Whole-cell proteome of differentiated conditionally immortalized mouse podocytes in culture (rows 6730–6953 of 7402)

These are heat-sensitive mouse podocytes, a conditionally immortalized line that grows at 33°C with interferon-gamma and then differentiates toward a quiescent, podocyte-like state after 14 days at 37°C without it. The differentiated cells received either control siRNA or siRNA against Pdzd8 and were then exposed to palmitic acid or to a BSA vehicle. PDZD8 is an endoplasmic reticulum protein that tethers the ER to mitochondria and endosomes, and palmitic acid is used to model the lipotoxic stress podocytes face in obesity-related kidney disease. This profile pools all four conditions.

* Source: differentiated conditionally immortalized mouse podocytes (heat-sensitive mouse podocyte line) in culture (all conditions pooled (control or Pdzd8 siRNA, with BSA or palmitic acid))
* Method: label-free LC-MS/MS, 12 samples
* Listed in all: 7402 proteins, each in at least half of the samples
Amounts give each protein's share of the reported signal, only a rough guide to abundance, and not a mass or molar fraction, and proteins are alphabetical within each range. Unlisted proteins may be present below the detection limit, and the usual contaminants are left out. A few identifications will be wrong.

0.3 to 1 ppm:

* Acbd4
* Actr5
* Acvr1b
* Adgra2
* Afmid
* Amotl1
* Angptl4
* Ankrd1
* Ano8
* Arfgef3
* Arhgap39
* Arhgap44
* B3gntl1
* Baz1a
* Baz2b
* Bbc3
* Bbs4
* Bcor
* Bend3
* Brf1
* Brwd1
* Btbd1
* C1s1
* Cby1
* Ccnd1
* Ccng1
* Cdk10
* Cdk19
* Cebpb
* Cenpb
* Cflar
* Chaf1b
* Chsy1
* Clip3
* Cmbl
* Cmtm4
* Cnp
* Csnk1g2
* Cstpp1
* Cyth2
* Daglb
* Dcaf4
* Dctpp1
* Ddx49
* Dennd2c
* Desi1
* Dhdds
* Dimt1
* Dnm1
* Dpy19l4
* Dusp14
* Dyrk1b
* Egf
* Elmo3
* Emx2
* Endov
* Entr1
* Eri1
* Esrra
* Ezh1
* Fam124a
* Fjx1
* Fndc10
* Fnip1
* Foxo1
* Galnt11
* Galnt3
* Gorab
* Gosr2
* Gpatch2
* Gprasp3
* Gramd1c
* Grk5
* Haus4
* Haus5
* Hhip
* Hs3st1
* Ice2
* Iffo1
* Ift52
* Il17rd
* Imp3
* Irs4
* Isg20
* Itpripl1
* Kdm6a
* Kif5c
* Kifc5b
* Klhdc3
* Kmt2b
* Larp1b
* Lbh
* Lhfpl6
* Lig1
* Lin54
* Lpin2
* Lrif1
* Lrp8
* Lrrk2
* Map2
* Map3k7cl
* Mapkbp1
* Marchf8
* Meis2
* Mier3
* Mipol1
* Mllt10
* Mmp9
* Mpzl1
* Mrm1
* Mtrr
* Nek6
* Neurl4
* Nfatc1
* Nipa1
* Nol4l
* Nr3c2
* Nsa2
* Nt5dc2
* Oard1
* Odf2
* Orc3
* Orc5
* Otud5
* Pbx2
* Pcdh18
* Phf20
* Pigb
* Pigu
* Plch1
* Plxnd1
* Poc5
* Pola1
* Polg2
* Polm
* Ppp1r3f
* Psmc3ip
* Ptgs2
* Ptpn4
* Q3TTL0 – Uncharacterized protein C3orf38 homolog
* Q8WUR0 – Protein C19orf12 homolog
* Rapgef3
* Rbm12b1
* Rbmx2
* Rffl
* Rflnb
* Rfx3
* Rfx5
* Rlf
* Rmnd5b
* Rnf169
* Rnf6
* Rpl7l1
* Rps5
* Rpusd4
* Rreb1
* Rxylt1
* S100a1
* Scd2
* Sec11a
* Sec14l2
* Secisbp2
* Serpina3n
* Sh2b2
* Sh3bp5
* Sh3rf1
* Sh3rf2
* Simc1
* Sirt1
* Slc24a3
* Slc25a25
* Slc25a36
* Slc25a42
* Slc39a13
* Slc41a3
* Slc46a1
* Slx4ip
* Smox
* Smyd3
* Snx19
* Snx25
* Sox9
* Spata13
* Spata2
* Spout1
* St3gal3
* St3gal4
* Stoml1
* Taf2
* Tbp
* Tepsin
* Tex2
* Tmem106a
* Tmem126a
* Tmem147
* Tmem184c
* Tmem192
* Tp53rkb
* Traf3ip2
* Trappc14
* Trim23
* Tspan14
* Tusc1
* Txn2
* Ubxn2b
* Upp1
* Vcpkmt
* Vezf1
* Vhl
* Vmn2r5
* Vti1a
* Wasf1
* Wdr62
* Wnt4
* Ypel2
* Zbtb33
* Zdhhc3
* Zfp646
* Znf106
* Znf260
* Znf277
* Znf280c
* Znf385a
* Znf568